# Intraflagellar transport protein 122 homolog (IFT122), Homo sapiens

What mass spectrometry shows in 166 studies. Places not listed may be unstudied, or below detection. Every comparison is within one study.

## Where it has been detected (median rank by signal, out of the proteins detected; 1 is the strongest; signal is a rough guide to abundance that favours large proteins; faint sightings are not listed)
- bronchial epithelial cells | no. 400 of 3700 (1 study)
- testis | no. 420 of 3900 (2 studies, 260 to 570)
- differentiated neurons | no. 1200 of 3200 (1 study)
- K029A cells | no. 1900 of 6600 (1 study)
- iPSC-derived dopaminergic neurons | no. 2200 of 8800 (1 study)
- retinal pigment epithelium | no. 2000 of 7100 (1 study)
- sperm | no. 1700 of 5000 (5 studies, 1200 to 2600)
- nasal epithelium ALI culture | no. 1600 of 4300 (1 study)
- iPSC-derived neural cells | no. 2300 of 8300 (1 study)
- iPSC-derived midbrain progenitor cells | no. 2200 of 6700 (1 study)
- nasal epithelium ALI culture (Homo sapiens with Severe acute respiratory syndrome coronavirus 2) | no. 1700 of 4300 (1 study)
- D283 Med cells | no. 2600 of 9600 (1 study)
- breast tumor | no. 2100 of 4600 (1 study)
- MIA PaCa-2 cells | no. 2700 of 7000 (3 studies, 2300 to 5500)
- honeycomb cyst airway | no. 1900 of 3500 (1 study)
- A549-ACE2 cells (Homo sapiens with Severe acute respiratory syndrome coronavirus 2) | no. 2500 of 5700 (1 study)
- small airway | no. 1700 of 2600 (1 study)
- MDA-MB-468 cells | no. 3500 of 11000 (1 study)
- dentate gyrus | no. 2400 of 4900 (1 study)
- bronchoalveolar lavage fluid | no. 2300 of 4600 (1 study)
- cholangiocytes | no. 3000 of 7500 (1 study)
- 22Rv1 cells | no. 2700 of 6100 (2 studies, 640 to 4800)
- iPSC-derived retinal pigment epithelium | no. 3000 of 7600 (1 study)
- A549-ACE2 cells (Homo sapiens with Severe acute respiratory syndrome-related coronavirus) | no. 2600 of 5700 (1 study)
- cultured breast cell line | no. 3000 of 6900 (1 study)
- COR-L24 cells | no. 3300 of 8500 (1 study)
- synovial membrane | no. 3000 of 7000 (1 study)
- mesangial cells | no. 3000 of 6800 (1 study)
- transplanted colon organoids | no. 3000 of 6700 (1 study)
- iPSC-derived neuronal cells | no. 3200 of 7600 (1 study)
- foreskin fibroblasts | no. 3600 of 9000 (1 study)
- Jurkat cells | no. 3400 of 7500 (5 studies, 2700 to 4700)
- TIG-3 cells | no. 3200 of 6700 (1 study)
- prefrontal cortex | no. 3700 of 8500 (1 study)
- vertebra bone marrow | no. 2900 of 5400 (1 study)
- Merkel cell carcinoma xenograft tumor (Homo sapiens with Mus musculus) | no. 4300 of 11000 (1 study)
- embryonic stem cells | no. 4100 of 9300 (2 studies, 3600 to 4500)
- colon organoids | no. 3700 of 7500 (1 study)
- MCF-7 cells | no. 3600 of 7000 (6 studies, 2500 to 5600)
- HL-60 cells | no. 3200 of 5600 (2 studies, 2800 to 3700)
- dermal microvascular endothelial cells | no. 3500 of 6500 (1 study)
- A549-ACE2 cells | no. 3400 of 6000 (2 studies, 2400 to 4400)
- articular chondrocytes | no. 3700 of 7200 (1 study)
- SH-SY5Y cells | no. 4200 of 9400 (3 studies, 3400 to 4400)
- DAOY cells | no. 3700 of 7000 (1 study)
- A549 cells (Homo sapiens with Simian adenovirus Y25 with Severe acute respiratory syndrome coronavirus 2) | no. 3500 of 6400 (1 study)
- LPS141 cells | no. 3600 of 6600 (1 study)
- iPSC-derived astrocytes (Homo sapiens with JC polyomavirus) | no. 3900 of 7600 (1 study)
- cortical organoids | no. 3200 of 4800 (1 study)
- mammary xenograft tumor (Homo sapiens with Mus musculus) | no. 4100 of 8100 (1 study)
- iPSC-derived astrocytes | no. 3800 of 6900 (2 studies, 3700 to 3900)
- SW620 cells | no. 3700 of 6500 (1 study)
- cerebral organoids | no. 4000 of 7200 (4 studies, 1100 to 4800)
- Ishikawa cells | no. 3900 of 6800 (1 study)
- ovarian tumor | no. 4000 of 7300 (1 study)
- differentiated neural progenitor cells | no. 3600 of 5900 (1 study)
- fibroblasts | no. 4000 of 7300 (1 study)
- cervical squamous cell carcinoma cells | no. 3800 of 6300 (1 study)
- brain organoids (Homo sapiens with Oropouche virus) | no. 3500 of 5200 (1 study)
- HAP1 cells | no. 4400 of 8500 (2 studies, 3600 to 5200)
- GSC456 glioblastoma stem cells | no. 4000 of 7000 (1 study)
- fibroblasts (Homo sapiens with Murine respirovirus) | no. 4100 of 7300 (1 study)
- HepG2 cells | no. 4400 of 8200 (1 study)
- LS180 cells | no. 5100 of 11000 (1 study)
- kidney tubular epithelial cells | no. 4700 of 9200 (1 study)
- SK-N-BE(2) cells | no. 4300 of 7600 (1 study)
- kidney tubulointerstitium | no. 4100 of 6800 (1 study)
- liver sinusoidal endothelial cells | no. 4100 of 6800 (1 study)
- pelvis bone marrow | no. 3700 of 5500 (1 study)
- induced neurons | no. 4500 of 8000 (2 studies, 4100 to 5000)
- BE(2)-C cells | no. 4400 of 7400 (1 study)
- 1321N1 cells | no. 5300 of 11000 (1 study)
- MRC-5 cells | no. 4000 of 5900 (1 study)
- GAMG cells | no. 4500 of 7400 (1 study)
- renal proximal tubular epithelial cells (Homo sapiens with BK polyomavirus) | no. 4300 of 6400 (1 study)
- colon goblet cells | no. 4400 of 6800 (1 study)
- BT-20 cells | no. 4800 of 8100 (1 study)
- ARPE-19 cells | no. 4900 of 8300 (1 study)
- hepatic stellate cells | no. 4300 of 6400 (1 study)
- NCI-H1568 cells | no. 4500 of 7200 (1 study)
- HFFF2 cells | no. 4400 of 6700 (1 study)
- A549-hACE2 cells | no. 4500 of 6700 (1 study)
- A549-hACE2 cells (Homo sapiens with Severe acute respiratory syndrome coronavirus 2) | no. 4500 of 6700 (1 study)
- renal proximal tubular epithelial cells | no. 4400 of 6400 (1 study)
- THP-1 cells | no. 4400 of 6400 (1 study)
- U2OS cells | no. 4800 of 7800 (6 studies, 2700 to 6500)
- H1299 cells | no. 4800 of 7500 (2 studies, 4600 to 4900)
- midbrain organoids | no. 4400 of 6300 (1 study)
- HaCaT cells (Homo sapiens with Human alphaherpesvirus 1) | no. 4500 of 6600 (1 study)
- HaCaT cells | no. 4500 of 6600 (1 study)
- Huh7 cells | no. 5500 of 9800 (3 studies, 5000 to 6500)
- U937 cells | no. 4800 of 7300 (1 study)
- 293T cells | no. 4900 of 7600 (1 study)
- 293T cells (Homo sapiens with Severe acute respiratory syndrome coronavirus 2) | no. 4900 of 7600 (1 study)
- blood outgrowth endothelial cells | no. 5200 of 8300 (1 study)
- A549 cells | no. 5200 of 8100 (7 studies, 3500 to 6300)
- pancreatic neuroendocrine neoplasm | no. 4800 of 7000 (1 study)
- A375 cells | no. 5500 of 9000 (1 study)
- HUVEC | no. 5000 of 7500 (2 studies, 4500 to 5400)
- OVCAR-3 cells | no. 5400 of 8700 (2 studies, 4900 to 5900)
- SaOS-2 cells | no. 4800 of 7000 (1 study)
- BT-549 cells | no. 5000 of 7500 (1 study)
- MV4-11 cells | no. 5300 of 8400 (2 studies, 4600 to 6000)
- embryoid bodies | no. 5700 of 9500 (1 study)
- Huh7 cells (Homo sapiens with Severe acute respiratory syndrome coronavirus 2) | no. 5000 of 7600 (1 study)
- cardiac endothelial cells | no. 5300 of 8400 (1 study)
- induced pluripotent stem cells | no. 5500 of 8800 (4 studies, 3400 to 6000)
- pancreatic islets | no. 4800 of 6900 (1 study)
- lentoid bodies | no. 5500 of 8700 (1 study)
- liver endothelial cells | no. 5500 of 8400 (1 study)
- SK-MEL-28 cells | no. 6200 of 11000 (1 study)
- Flp-In 293 cells | no. 5300 of 7700 (1 study)
- HFFF-TERT fibroblasts (Homo sapiens with Human betaherpesvirus 5) | no. 5300 of 7800 (1 study)
- HEK293T cells | no. 5600 of 8500 (6 studies, 3200 to 6800)
- kidney endothelial cells | no. 5600 of 8500 (1 study)
- HEK293 cells | no. 5600 of 8600 (6 studies, 3500 to 6100)
- HCT116 cells | no. 5700 of 9000 (3 studies, 3000 to 6100)
- HT-29 cells | no. 5800 of 9100 (3 studies, 4100 to 6100)
- lung endothelial cells | no. 5700 of 8500 (1 study)
- PANC-1 cells | no. 5700 of 8400 (3 studies, 3700 to 5800)
- prostate cancer cells | no. 6100 of 9600 (1 study)
- A549 cells (Homo sapiens with Influenza A virus) | no. 5900 of 8800 (2 studies, 5700 to 6100)
- glioblastoma cells | no. 5900 of 8700 (2 studies, 4700 to 7000)
- brain endothelial cells | no. 5800 of 8500 (1 study)
- LNCaP cells | no. 5900 of 8800 (1 study)
- Mast97 cells | no. 5900 of 8700 (1 study)
- PSN1 cells | no. 6000 of 8900 (1 study)
- aortic endothelial cells | no. 6000 of 8600 (1 study)
- iPSC-derived cardiomyocytes | no. 7400 of 11000 (1 study)

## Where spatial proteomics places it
- nucleus (UniProt gives cell projection and cilium) | U2OS cells, HEK293 cells, CFBE41o- cells
- cytosol, including cytoskeleton | HCC827 cells, U251 cells

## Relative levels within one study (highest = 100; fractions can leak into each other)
- T47D cells 100, HCC1419 cells 81, MCF7 cells 71, CAL-51 cells 65, down to SUM149PT cells 48
- COR-L24 cells 100, KYSE-270 cells 8, TT cells 3
- MIA PaCa-2 cells 100, PANC-1 cells 48

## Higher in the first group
- human 22Rv1 prostate cancer cells vs human RWPE-1 benign prostate epithelial cells | 22Rv1 prostate cancer cells vs benign RWPE-1 cells, both in MEM | 2× (n=3)
- migrasomes purified from human 786-O renal carcinoma cells | ITM2B knockdown vs control | 1.8× (n=3)
- primary B cells isolated from human peripheral blood and cultured | EBV infection (4 days) vs uninfected | 2× (n=3)
- human neocortex-derived neuroepithelial stem cell cultures | 30 days of differentiation vs undifferentiated stem cells | 15× (n=3)
- human neocortex-derived neuroepithelial stem cell cultures | 60 days of differentiation vs undifferentiated stem cells | 14× (n=3)
- human neocortex-derived neuroepithelial stem cell cultures | 90 days of differentiation vs undifferentiated stem cells | 11× (n=3)
- human neocortex-derived neuroepithelial stem cell cultures | 120 days of differentiation vs undifferentiated stem cells | 5.4× (n=2)
- embryoid bodies differentiated from human hi12 iPSCs vs human hi12 induced pluripotent stem cells | embryoid bodies vs iPSCs | 2.5× (n=3)
- embryoid bodies differentiated from human H9 embryonic stem cells vs human H9 embryonic stem cells | embryoid body differentiation vs undifferentiated stem cells | 1.4× (n=3)
- FACS-sorted erythroid cells from in vitro differentiation of human CD34+ hematopoietic stem and progenitor cells | polychromatophilic stage vs late basophilic stage | 1.7× (n=4)
- human HCC827 lung adenocarcinoma cells | gefitinib-resistant HCC827/GR vs parental HCC827 | 1.6× (n=3)
- human iPSC-derived cells carrying doxycycline-inducible NGN2, cultured feeder-free | day 14 of neuronal induction vs undifferentiated iPSCs | 2× (n=3)
- airway cells laser-microdissected from human lung tissue sections | fibrotic uninvolved airways vs non-fibrotic control airways | 2.1× (n=6)
- airway cells laser-microdissected from human lung tissue sections | fibrotic honeycomb airways vs non-fibrotic control airways | 1.5× (n=6)
- human ReNcell neural stem cells differentiated into neurons | day 3 vs day 0 of neuronal induction, 2D culture | 1.4× (n=2)
- human ReNcell neural stem cells differentiated into neurons | day 8 vs day 0 of neuronal induction, 2D culture | 1.6× (n=2)
- human ReNcell neural stem cells differentiated into neurons | day 18 vs day 0 of neuronal induction, 2D culture | 1.7× (n=2)
- human ReNcell neural stem cells differentiated into neurons | day 8 vs day 0 of neuronal induction, 3D culture | 1.4× (n=2)
- human ReNcell neural stem cells differentiated into neurons | day 18 vs day 0 of neuronal induction, 3D culture | 1.3× (n=2)
- human SK-MEL-2 melanoma cells | CDS2 knockout vs control sgRNA | 1.5× (n=4)

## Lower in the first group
- human A549-ACE2 cells | DZNep vs vehicle, SARS-CoV-2 infected | 1.5× (n=4)
- human Calu-3 lung adenocarcinoma cells | ancestral SARS-CoV-2 (7 days) vs UV-inactivated ancestral virus | 1.3× (n=3)
- human Calu-3 lung adenocarcinoma cells | ancestral SARS-CoV-2 (7 days) vs not infected | 1.3× (n=3)
- human Calu-3 lung adenocarcinoma cells | alpha variant SARS-CoV-2 (7 days) vs not infected | 1.4× (n=3)
- 10-week cortical organoids differentiated from human induced pluripotent stem cells vs human induced pluripotent stem cells (UCLiOO017-A-1 line) | cortical organoids (IDMA medium) vs undifferentiated iPSCs | quantified only in iPSC (n=3)
- laser-microdissected epithelial cells from human fallopian tube lesions and high-grade serous carcinoma | STIL vs FOXJ1-negative epithelium | 1.9× (n=8)
- laser-microdissected epithelial cells from human fallopian tube lesions and high-grade serous carcinoma | p53 signature vs FOXJ1-negative epithelium | 1.9× (n=5)
- laser-microdissected epithelial cells from human fallopian tube lesions and high-grade serous carcinoma | invasive carcinoma vs FOXJ1-negative epithelium | 2.2× (n=6)
- human gingival fibroblasts cultured in vitro | HSV-1 infection 48 h vs 0 h | 1.6× (n=3)
- human HEK293T cells | chronic heat stress 39 °C for 1 day vs 37 °C, wild type | 2.4× (n=3)
- human HEK293T cells | chronic heat stress 39 °C for 1 day vs 37 °C, Hsp90α knockout | 1.8× (n=3)
- human HEK293T cells | chronic heat stress 39 °C for 1 day vs 37 °C, Hsp90β knockout | 2.6× (n=3)
- human HL-60 acute myeloid leukemia cells | venetoclax-azacitidine resistant subline vs parental | 1.6× (n=4)
- human HT29 colorectal cancer cells | PHD2 and GSTP1 double knockout vs control | 1.6× (n=3)
- proliferative early-passage human IMR90 lung fibroblasts | Inflachromene (5 days) vs untreated | 1.6× (n=3)
- proliferative early-passage human IMR90 lung fibroblasts | DMAG-17 (3 days) vs untreated | 3.3× (n=3)
- induced hepatocytes differentiated from human iPSCs in culture vs human induced pluripotent stem cells | induced hepatocytes vs iPSCs, both control | quantified only in iPSC control (n=5)
- human induced pluripotent stem cells differentiated into keratinocytes in culture | day 17 of differentiation vs day 0 | 2.8× (n=5)
- human KOLF2.1J iPSCs differentiated into neurons in culture | day 7 of neuronal differentiation vs undifferentiated iPSCs | 1.7× (n=5)
- human Ff-I01 iPSCs differentiated into hepatocyte-like cells in 2D culture | day 4 of differentiation vs day 0 iPSCs | 1.5× (n=2)
- human Ff-I01 iPSCs differentiated into hepatocyte-like cells in 2D culture | day 7 of differentiation vs day 0 iPSCs | 1.7× (n=3)
- human Ff-I01 iPSCs differentiated into hepatocyte-like cells in 2D culture | day 13 of differentiation vs day 0 iPSCs | 1.5× (n=3)
- human Ff-I01 iPSCs differentiated into hepatocyte-like cells in 2D culture | day 17 of differentiation vs day 0 iPSCs | 2.3× (n=2)
- human Ff-I01 iPSCs differentiated into hepatocyte-like cells in 2D culture | day 21 of differentiation vs day 0 iPSCs | 2× (n=3)
- human LUHMES cells differentiated towards neurons in culture | day 15 of differentiation vs day 0, wild type | 4.8× (n=3)
- human MCF-7 breast cancer cells FACS-sorted from 3D spheroids | co-culture with neural progenitor cells vs spheroids alone | 1.3× (n=4)
- human PC3 cells | compound T (48 h) vs DMSO | 1.5× (n=3)
- human SW1222 colorectal cancer cells | hypoxia vs normoxia, both at pH 6.4 | 2.3× (n=3)
- human SW1222 colorectal cancer cells | acidic pH 6.4 vs pH 7.4, both in hypoxia | 2.6× (n=3)
- formalin-fixed paraffin-embedded testis biopsies from men with azoospermia | Sertoli cell only syndrome vs obstructive azoospermia with normal spermatogenesis | 1.7× (n=9)
- human U251 glioblastoma cells under continuous temozolomide treatment | temozolomide for 21 days vs untreated | 1.5× (n=5)

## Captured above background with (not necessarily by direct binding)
- Strep/Flag affinity pull-downs from stable HEK293 cells | wild-type IFT140 pull-down vs RAF1 control pull-down | 55× (n=36)
- RNA-binding protein pull-downs from human Jurkat T cells co-incubated with EVs from RBE cells | EV RNA-tagged pull-down vs control, 5 h co-incubation | quantified only in EV RNA 5 h (n=3)

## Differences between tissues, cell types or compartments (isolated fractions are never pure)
- laser-microdissected epithelial cells from human fallopian tube lesions and high-grade serous carcinoma | FOXJ1-positive vs FOXJ1-negative epithelium | 2.5× higher (n=25)

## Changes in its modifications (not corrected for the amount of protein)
- S1155 phosphorylation (Q9HBG6): human cardiac myocytes (HCM) in culture | 10% serum (10 min) vs untreated | 2.1× higher (n=4)